Spermidine N(1)-acetyltransferase (speG), Escherichia coli

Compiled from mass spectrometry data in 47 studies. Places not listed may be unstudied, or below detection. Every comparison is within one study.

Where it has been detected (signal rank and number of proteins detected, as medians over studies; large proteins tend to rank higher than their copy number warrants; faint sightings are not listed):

  bdelloplasts (Escherichia coli with Bdellovibrio bacteriovorus)  no. 320 of 670 (1 study)
  cultured cells (Escherichia coli with Escherichia virus T7)  no. 1000 of 2700 (1 study)
  cultured cells  no. 890 of 1900 (40 studies, middle half 770 to 1100)
  cultured cells (Escherichia coli with Escherichia phage hildybeyeler)  no. 1400 of 2400 (1 study)
  biofilm  no. 1500 of 2400 (1 study)

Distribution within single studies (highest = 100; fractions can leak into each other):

  fractions of cultured cells: membrane vesicles, gradient fraction 2 100, membrane vesicles, gradient fraction 11 82, membrane vesicles, gradient fraction 10 62, membrane vesicles 61, down to membrane vesicles, gradient fraction 4 38

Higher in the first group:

  Escherichia coli K-12 MG1655 cells grown in Gutnick minimal medium and nitrogen-starved for 24 h | hfq deletion vs wild type | 1.4× (n=3)
  Escherichia coli K-12 MG1655 cultures | lon E240K suppressor vs rnpA49 parent, both at 40 C | 1.5× (n=2)
  Escherichia coli K-12 MG1655 cultures | 5x rnpA49 amplification vs rnpA49 parent, both at 40 C | 1.7× (n=2)
  Escherichia coli BW25113 cells grown anaerobically in LB with nitrate | tusA deletion vs wild type | 2.4× (n=3)
  Escherichia coli BW25113 cells grown anaerobically in LB with nitrate | mnmA deletion vs wild type | 2.4× (n=3)
  engineered formatotrophic Escherichia coli K4 strains | evolved K4Me2 vs K4e parental strain | 3.7× (n=3)
  human SNU-C5 colorectal cancer cells | EPEC-1 TirAA infection (2 h) vs uninfected | 23× (n=2)

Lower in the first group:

  Escherichia coli K-12 DH5α cells grown in M9LB medium | early stationary phase vs exponential phase | 1.4× (n=3)
  Escherichia coli BW25113 cells grown in Mueller Hinton broth, stationary phase | tolC ybjP double deletion vs wild type, stationary phase | 1.5× (n=3)